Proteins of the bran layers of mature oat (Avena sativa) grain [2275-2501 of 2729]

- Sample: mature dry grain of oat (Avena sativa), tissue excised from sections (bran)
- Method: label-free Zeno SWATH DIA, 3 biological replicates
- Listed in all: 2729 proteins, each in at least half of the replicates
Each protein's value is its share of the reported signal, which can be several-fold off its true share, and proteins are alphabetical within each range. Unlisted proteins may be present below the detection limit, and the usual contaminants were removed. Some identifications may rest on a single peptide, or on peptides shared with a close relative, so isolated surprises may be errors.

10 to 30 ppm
- 2ODD19, 2-oxoglutarate-dependent dioxygenase 19 from Oryza sativa
- AAAS, Aladin from Arabidopsis thaliana
- ACT-2, Agmatine coumaroyltransferase-2 from Hordeum vulgare
- AHP2, Histidine-containing phosphotransfer protein 2 from Oryza sativa
- Ahsa1, Activator of 90 kDa heat shock protein ATPase homolog 1 from Mus musculus
- AIP1-2, Actin-interacting protein 1-2 from Arabidopsis thaliana
- ALKBH10B, RNA demethylase ALKBH10B from Arabidopsis thaliana
- ALY1, THO complex subunit 4A from Arabidopsis thaliana
- AnnGh1, Annexin Gh1 from Gossypium hirsutum
- ANR, Putative anthocyanidin reductase from Ginkgo biloba
- AOP1, Probable 2-oxoglutarate-dependent dioxygenase AOP1 from Arabidopsis thaliana
- APUM24, Pumilio homolog 24 from Arabidopsis thaliana
- APUM6, Pumilio homolog 6, chloroplastic from Arabidopsis thaliana
- APX6, Probable L-ascorbate peroxidase 6, chloroplastic/mitochondrial from Oryza sativa
- ARID3, AT-rich interactive domain-containing protein 3 from Arabidopsis thaliana
- ARP7, Actin-related protein 7 from Oryza sativa
- Asnsd1, Asparagine synthetase domain-containing protein 1 from Mus musculus
- At1g01540, Probable serine/threonine-protein kinase At1g01540 from Arabidopsis thaliana
- At1g05150, Uncharacterized TPR repeat-containing protein At1g05150 from Arabidopsis thaliana
- At1g08370, mRNA-decapping enzyme-like protein from Arabidopsis thaliana
- At1g26460, Pentatricopeptide repeat-containing protein At1g26460, mitochondrial from Arabidopsis thaliana
- At1g67325, RanBP2-type zinc finger protein At1g67325 from Arabidopsis thaliana
- At1g67720, Probable LRR receptor-like serine/threonine-protein kinase At1g67720 from Arabidopsis thaliana
- At2g23090, Uncharacterized protein At2g23090 from Arabidopsis thaliana
- At2g25520, Probable sugar phosphate/phosphate translocator At2g25520 from Arabidopsis thaliana
- At2g37230, Large ribosomal subunit protein mL102 (rPPR5) from Arabidopsis thaliana
- At3g03100, Probable NADH dehydrogenase [ubiquinone] 1 alpha subcomplex subunit 12 from Arabidopsis thaliana
- At3g04780, PITH domain-containing protein At3g04780 from Arabidopsis thaliana
- At3g06035, Uncharacterized GPI-anchored protein At3g06035 from Arabidopsis thaliana
- At3g27220, Kelch repeat-containing protein At3g27220 from Arabidopsis thaliana
- At3g45770, Enoyl-[acyl-carrier-protein] reductase, mitochondrial from Arabidopsis thaliana
- At3g58140, Phenylalanine--tRNA ligase, chloroplastic/mitochondrial from Arabidopsis thaliana
- At4g35850, Pentatricopeptide repeat-containing protein At4g35850, mitochondrial from Arabidopsis thaliana
- At4g36750, Probable NAD(P)H dehydrogenase (quinone) FQR1-like 2 from Arabidopsis thaliana
- At5g10800, Protein RRC1-like from Arabidopsis thaliana
- At5g19370, Rhodanese-like/PpiC domain-containing protein 12, chloroplastic from Arabidopsis thaliana
- At5g39570, Uncharacterized protein At5g39570 from Arabidopsis thaliana
- At5g58410, E3 ubiquitin-protein ligase listerin from Arabidopsis thaliana
- At5g65490, Protein ecdysoneless homolog from Arabidopsis thaliana
- ATG7, Ubiquitin-like modifier-activating enzyme atg7 from Arabidopsis thaliana
- AVESA.00001b.r3.1Ag0002335, uncharacterized
- AVESA.00001b.r3.2Cg0001713, uncharacterized
- AVESA.00001b.r3.3Ag0000871, uncharacterized
- AVESA.00001b.r3.3Ag0001912, uncharacterized
- AVESA.00001b.r3.4Ag0000045, uncharacterized
- AVESA.00001b.r3.4Cg0000380, uncharacterized
- AVESA.00001b.r3.4Dg0001402, uncharacterized
- AVESA.00001b.r3.5Ag0002468, uncharacterized
- AVESA.00001b.r3.5Cg0000161, uncharacterized
- AVESA.00001b.r3.6Ag0003305, uncharacterized
- AVESA.00001b.r3.7Ag0000074, uncharacterized
- AVESA.00001b.r3.7Cg0000164, uncharacterized
- BZIP29, bZIP transcription factor 29 from Arabidopsis thaliana
- CAD1, MACPF domain-containing protein CAD1 from Arabidopsis thaliana
- CBSDUF1, DUF21 domain-containing protein At4g14240 from Arabidopsis thaliana
- CBWD1, COBW domain-containing protein 1
- CG5721, Armadillo repeat-containing protein 6 homolog from Drosophila melanogaster
- CIA1, Protein CIA1 from Arabidopsis thaliana
- COG3, Conserved oligomeric Golgi complex subunit 3 from Arabidopsis thaliana
- COG7, Conserved oligomeric Golgi complex subunit 7 from Arabidopsis thaliana
- COI2, Coronatine-insensitive protein homolog 2 from Oryza sativa
- CPK19, Calcium-dependent protein kinase 19 from Oryza sativa
- CYP51, Obtusifoliol 14-alpha demethylase from Sorghum bicolor
- DAG, DAG protein, chloroplastic from Antirrhinum majus
- dap4, Dipeptidyl aminopeptidase 4 from Pseudoxanthomonas mexicana
- DEGP9, Protease Do-like 9 from Arabidopsis thaliana
- dfrA, Putative dihydroflavonol 4-reductase from Synechocystis sp.
- DGK3/DGK7, Diacylglycerol kinase 3 from Arabidopsis thaliana
- DJA7A, Chaperone protein dnaJ A7A, chloroplastic from Oryza sativa
- DSP4, Phosphoglucan phosphatase DSP4, amyloplastic {ECO:0000250
- ECT4, YTH domain-containing protein ECT4 from Arabidopsis thaliana
- ELC, Protein ELC from Arabidopsis thaliana
- ELP1, Elongator complex protein 1 from Arabidopsis thaliana
- EMB514, Protein EMBRYO DEFECTIVE 514 from Arabidopsis thaliana
- ENDO2, Endonuclease 2 from Arabidopsis thaliana
- FHY, Bifunctional riboflavin kinase/FMN phosphatase from Arabidopsis thaliana
- FKFBP, 6-phosphofructo-2-kinase/fructose-2,6-bisphosphatase from Arabidopsis thaliana
- FMT, Clustered mitochondria protein from Arabidopsis thaliana
- fray2, Serine/threonine-protein kinase fray2 from Dictyostelium discoideum
- fsjC, pre-rRNA 2'-O-ribose RNA methyltransferase from Dictyostelium discoideum
- GCR2, LanC-like protein GCR2 from Arabidopsis thaliana
- GEK1, D-aminoacyl-tRNA deacylase from Arabidopsis thaliana
- GIF3, GRF1-interacting factor 3 from Arabidopsis thaliana
- gmppab, Mannose-1-phosphate guanylyltransferase regulatory subunit alpha-B from Danio rerio
- GPA3, Protein GLUTELIN PRECURSOR ACCUMULATION 3 from Oryza sativa
- GPP1, (DL)-glycerol-3-phosphatase 1, mitochondrial from Arabidopsis thaliana
- GRV2, DnaJ homolog subfamily C GRV2 from Arabidopsis thaliana
- H2B5, Histone H2B.5 from Triticum aestivum
- HP30-2, Chloroplastic import inner membrane translocase subunit HP30-2 from Arabidopsis thaliana
- HRD3, ERAD-associated E3 ubiquitin-protein ligase component HRD3 from Oryza sativa
- HTD1, Protein HEAT STRESS TOLERANT DWD 1 from Arabidopsis thaliana
- hxnY, 2-oxoglutarate-Fe(II) type oxidoreductase hxnY from Emericella nidulans
- IBR5, Protein-tyrosine-phosphatase IBR5 from Arabidopsis thaliana
- IPK1, Inositol-pentakisphosphate 2-kinase IPK1 from Oryza sativa
- IRL4, Plant intracellular Ras-group-related LRR protein 4 from Oryza sativa
- KDSA, 2-dehydro-3-deoxyphosphooctonate aldolase from Pisum sativum
- KELP, RNA polymerase II transcriptional coactivator KELP from Arabidopsis thaliana
- LACS1, Long chain acyl-CoA synthetase 1 from Arabidopsis thaliana
- LACS4, Long chain acyl-CoA synthetase 4 from Arabidopsis thaliana
- LCMT1, Leucine carboxyl methyltransferase 1 homolog from Arabidopsis thaliana
- LOGL1, Probable cytokinin riboside 5'-monophosphate phosphoribohydrolase LOGL1 from Oryza sativa
- LON1, Lon protease homolog 2, peroxisomal from Oryza sativa
- LTP2-A, Non-specific lipid-transfer protein 2A from Oryza sativa
- Ltv1, Protein LTV1 homolog from Rattus norvegicus
- Mfsd5, Molybdate-anion transporter from Mus musculus
- MIA40, Mitochondrial intermembrane space import and assembly protein 40 homolog from Oryza sativa
- MIK, Inositol 3-kinase from Oryza sativa
- mipp1, Multiple inositol polyphosphate phosphatase 1 from Dictyostelium discoideum
- ML2, Protein MEI2-like 2 from Oryza sativa
- MTV1, Protein MODIFIED TRANSPORT TO THE VACUOLE 1 from Arabidopsis thaliana
- NAA20, N-terminal acetyltransferase B complex catalytic subunit NAA20 from Arabidopsis thaliana
- NAPRT1, Nicotinate phosphoribosyltransferase 1 from Arabidopsis thaliana
- NAT3, Nucleobase-ascorbate transporter 3 from Arabidopsis thaliana
- Npc1, NPC intracellular cholesterol transporter 1 from Mus musculus
- NRPB3, DNA-directed RNA polymerases II, IV and V subunit 3 from Arabidopsis thaliana
- NRPB4, DNA-directed RNA polymerase II subunit 4 from Arabidopsis thaliana
- NRPE7, DNA-directed RNA polymerase V subunit 7 from Arabidopsis thaliana
- NRS/ER, Bifunctional dTDP-4-dehydrorhamnose 3,5-epimerase/dTDP-4-dehydrorhamnose reductase from Arabidopsis thaliana
- NSN1, Guanine nucleotide-binding protein-like NSN1 from Arabidopsis thaliana
- NTMC2T6.1, C2 domain-containing protein At1g53590 from Arabidopsis thaliana
- NTRB, Thioredoxin reductase NTRB from Oryza sativa
- NUDT14, Nudix hydrolase 14, chloroplastic from Arabidopsis thaliana
- NUP43, Nuclear pore complex protein NUP43 from Arabidopsis thaliana
- OEP80, Outer envelope protein 80, chloroplastic from Oryza sativa
- OM64, Outer envelope protein 64, mitochondrial from Arabidopsis thaliana
- Os01g0290100, Putative L-cysteine desulfhydrase 1 from Oryza sativa
- Os01g0953600, Probable NADPH:quinone oxidoreductase 1 from Oryza sativa
- Os02g0799000, Probable protein phosphatase 2C 27 from Oryza sativa
- Os03g0565500, Elongation factor G, mitochondrial from Oryza sativa
- Os04g0665700, Zinc finger CCCH domain-containing protein 31 from Oryza sativa
- Os05g0587100, Probable protein phosphatase 2C 52 from Oryza sativa
- Os07g0517000, DEAD-box ATP-dependent RNA helicase 32 from Oryza sativa
- Os08g0159900, DEAD-box ATP-dependent RNA helicase 42 from Oryza sativa
- Os09g0558000, Probable protein phosphatase 2C 70 from Oryza sativa
- Os12g0481100, DEAD-box ATP-dependent RNA helicase 28 from Oryza sativa
- Os12g0611200, DEAD-box ATP-dependent RNA helicase 9 from Oryza sativa
- OSB1, Protein OSB1, mitochondrial from Arabidopsis thaliana
- osgep, Probable tRNA N6-adenosine threonylcarbamoyltransferase from Nematostella vectensis
- OsI_01383, Glucosidase 2 subunit beta from Oryza sativa
- OsI_15603, Stearoyl-[acyl-carrier-protein] 9-desaturase 5, chloroplastic from Oryza sativa
- OsI_25032, Glutamine-dependent NAD(+) synthetase from Oryza sativa
- P4H7, Probable prolyl 4-hydroxylase 7 from Arabidopsis thaliana
- PATROL1, Protein unc-13 homolog from Arabidopsis thaliana
- PCF2, Transcription factor PCF2 from Oryza sativa
- PCMP-H84, Putative pentatricopeptide repeat-containing protein At3g08820 from Arabidopsis thaliana
- pcp, Pyrrolidone-carboxylate peptidase from Pyrococcus furiosus
- PDS1, 15-cis-phytoene desaturase, chloroplastic/chromoplastic from Oryza sativa
- PEX19-2, Peroxisome biogenesis protein 19-2 from Arabidopsis thaliana
- PEX3-2, Peroxisome biogenesis protein 3-2 from Arabidopsis thaliana
- pgm, Phosphoglucomutase from Neisseria gonorrhoeae
- PHI-1, Protein PHOSPHATE-INDUCED 1 from Nicotiana tabacum
- PHSL1, Alpha-1,4 glucan phosphorylase L-1 isozyme, chloroplastic/amyloplastic from Solanum tuberosum
- PNP2, Polyribonucleotide nucleotidyltransferase 2, mitochondrial from Oryza sativa
- PP2A2, Serine/threonine-protein phosphatase PP2A-2 catalytic subunit from Oryza sativa
- PRA1B2/PRA1B3/SNX2B, PRA1 family protein B2 from Arabidopsis thaliana
- PRCP, Lysosomal Pro-X carboxypeptidase from Pongo abelii
- prorsd1p, Prolyl-tRNA synthetase associated domain-containing protein 1 from Xenopus laevis
- ptges2, Prostaglandin E synthase 2 from Danio rerio
- purH, Bifunctional purine biosynthesis protein PurH from Syntrophomonas wolfei
- PVA22, Vesicle-associated protein 2-2 from Arabidopsis thaliana
- QSOX1, Sulfhydryl oxidase 1 from Oryza sativa
- Rbm28, RNA-binding protein 28 from Mus musculus
- RBP45, Polyadenylate-binding protein RBP45 from Nicotiana plumbaginifolia
- RER1A, Protein RER1A from Arabidopsis thaliana
- RER4, Protein RETICULATA-RELATED 4, chloroplastic from Arabidopsis thaliana
- RFC3, Replication factor C subunit 3 from Oryza sativa
- RFC4, Replication factor C subunit 4 from Oryza sativa
- RGTA1, Geranylgeranyl transferase type-2 subunit alpha 1 from Arabidopsis thaliana
- RIPX, Ribosome-inactivating protein from Zea mays
- RRP41, Exosome complex component RRP41 homolog from Arabidopsis thaliana
- RRP5, rRNA biogenesis protein RRP5 from Arabidopsis thaliana
- Rsl1d1, Ribosomal L1 domain-containing protein 1 from Mus musculus
- RUBA, RuBisCO large subunit-binding protein subunit alpha, chloroplastic from Triticum aestivum
- SAE2, SUMO-activating enzyme subunit 2 from Arabidopsis thaliana
- SAM2, S-adenosylmethionine synthase 2 from Hordeum vulgare
- SAM4, S-adenosylmethionine synthase 4 from Hordeum vulgare
- SBTM4, Subtilisin-like protease 4 from Lotus japonicus
- SDH4, Succinate dehydrogenase subunit 4, mitochondrial from Oryza sativa
- SEC14, SEC14 cytosolic factor
- SEC5A, Exocyst complex component SEC5A from Arabidopsis thaliana
- SEC8, Exocyst complex component SEC8 from Arabidopsis thaliana
- SERL2, LRR receptor kinase SERL2 from Oryza sativa
- SH3P3, SH3 domain-containing protein 3 from Arabidopsis thaliana
- SKIP22, F-box protein SKIP22 from Arabidopsis thaliana
- SMU1, Suppressor of mec-8 and unc-52 protein homolog 1 from Arabidopsis thaliana
- SPBC800.10c, Uncharacterized calcium-binding protein C800.10c from Schizosaccharomyces pombe
- SPCC1223.01, E3 ubiquitin-protein ligase hel2 from Schizosaccharomyces pombe
- SPS, Sucrose-phosphate synthase from Zea mays
- SPS3, Probable sucrose-phosphate synthase 3 from Oryza sativa
- SPT6, Transcription elongation factor SPT6 homolog from Arabidopsis thaliana
- SQD1, UDP-sulfoquinovose synthase, chloroplastic from Arabidopsis thaliana
- SSRP1-B, FACT complex subunit SSRP1-B from Oryza sativa
- STA1, Protein STABILIZED1 from Arabidopsis thaliana
- SUS4, Sucrose synthase 4 from Oryza sativa
- SUVH1, Histone-lysine N-methyltransferase, H3 lysine-9 specific SUVH1 from Nicotiana tabacum
- SYP71, Syntaxin-71 from Arabidopsis thaliana
- TAP46, PP2A regulatory subunit TAP46 from Oryza sativa
- TAR2, Tryptophan aminotransferase-related protein 2 from Oryza sativa
- TFIIAy, Transcription initiation factor IIA subunit 2 from Oryza sativa
- THO5B, THO complex subunit 5B from Arabidopsis thaliana
- thrA, Bifunctional aspartokinase/homoserine dehydrogenase 1 from Escherichia coli
- TIM21, Probable mitochondrial import inner membrane translocase subunit TIM21 from Arabidopsis thaliana
- tmem147, BOS complex subunit TMEM147 from Xenopus laevis
- tmem205, Transmembrane protein 205 from Xenopus laevis
- TMN2, Transmembrane 9 superfamily member 2 from Arabidopsis thaliana
- TMN8, Transmembrane 9 superfamily member 8 from Arabidopsis thaliana
- TON1B, Protein TONNEAU 1b from Arabidopsis thaliana
- TPS10, Probable alpha,alpha-trehalose-phosphate synthase [UDP-forming] 10 from Arabidopsis thaliana
- trmt6, tRNA (adenine(58)-N(1))-methyltransferase non-catalytic subunit trm6 from Dictyostelium discoideum
- ttc4, Tetratricopeptide repeat protein 4 homolog from Dictyostelium discoideum
- TUFA, Elongation factor Tu, chloroplastic from Glycine max
- ubtd1/ubtd2, Ubiquitin domain-containing protein 1 from Danio rerio
- UGT73C6, UDP-glycosyltransferase 73C6 from Arabidopsis thaliana
- UPL3, E3 ubiquitin-protein ligase UPL3 from Arabidopsis thaliana
- UPL6, E3 ubiquitin-protein ligase UPL6 from Arabidopsis thaliana
- UPP, Uracil phosphoribosyltransferase from Nicotiana tabacum
- VCL1, Protein VACUOLELESS1 from Arabidopsis thaliana
- VPS11, Vacuolar protein-sorting-associated protein 11 homolog from Arabidopsis thaliana
- VPS41, Vacuolar protein sorting-associated protein 41 homolog from Solanum lycopersicum
- wdr70, WD repeat-containing protein 70 from Xenopus tropicalis
- wdr75, WD repeat-containing protein 75 from Danio rerio
- WLIN2A, LIM domain-containing protein WLIM2a from Arabidopsis thaliana
- XI-2, Myosin-6 from Arabidopsis thaliana
- XRCC4, DNA repair protein XRCC4 from Arabidopsis thaliana
- XRN3, 5'-3' exoribonuclease 3 from Arabidopsis thaliana
- yqjG, Glutathionyl-hydroquinone reductase YqjG from Escherichia coli
- YUC11, Probable indole-3-pyruvate monooxygenase YUCCA11 from Arabidopsis thaliana